**Brain phosphorylation sites in adult male rats one hour after intracerebroventricular polymyxin B**

Polymyxin B is a last-line antibiotic against multidrug-resistant Gram-negative bacteria that disrupts membranes by binding lipopolysaccharide. Its use for brain infections is limited by neurotoxicity. Adult male Sprague-Dawley rats received a single dose of polymyxin B (1.0 mg/kg) or saline through a cannula into the right lateral ventricle, and brains were taken one hour later. Phosphopeptides were enriched from brain digests and compared between the two groups.

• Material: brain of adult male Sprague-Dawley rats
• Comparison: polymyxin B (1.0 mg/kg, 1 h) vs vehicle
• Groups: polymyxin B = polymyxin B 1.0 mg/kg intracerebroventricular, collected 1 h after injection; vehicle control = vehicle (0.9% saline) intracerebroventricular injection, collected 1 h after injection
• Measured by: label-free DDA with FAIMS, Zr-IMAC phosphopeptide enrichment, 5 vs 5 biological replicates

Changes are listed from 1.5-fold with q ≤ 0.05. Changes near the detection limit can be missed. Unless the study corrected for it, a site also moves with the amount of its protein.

Of 3925 phosphorylation sites compared, 8 were higher and 2 lower in “polymyxin B” than in “vehicle control”.

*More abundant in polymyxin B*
• Ank2 S29 [A0A0G2K6R9] | 12×, 3/3 agree, q=0.03
• Cnksr2 S467 [Q9Z1T4] | 9.3×, 4/4 agree, q=0.002
• Vcpip1 S130 [Q8CF97] | 6.3×, 4/4 agree, q=0.01
• Camk2a S145 [P11275] | 5.7×, 3/3 agree, q=0.03
• Camk2a S25 [P11275] | 5.4×, 5/5 agree, q=0.003
• Trim33 S1119 [D3ZUM5] | 3.1×, 4/4 agree, q=0.03
• Rin1 S457 [P97680] | 2.2×, 4/4 agree, q=0.03
• Aimp2 S36 [Q32PX2] | 2×, 5/5 agree, q=0.05

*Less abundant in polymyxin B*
• Grm1 T1151 [P23385] | 5.1×, 4/4 agree, q=0.01
• Srrm1 S786 [A0A8I5ZV38] | 2.8×, 4/4 agree, q=0.05

Two sites on the calcium/calmodulin-dependent kinase CaMKII alpha subunit (S25 and S145) rise together, in line with altered calcium signalling. Other sites that rise include sites on the scaffolds ankyrin-2 and CNKSR2, while a site near the C-terminus of the metabotropic glutamate receptor mGluR1 falls. These are site intensities that were not corrected for protein amount, although total protein levels changed little at this early time.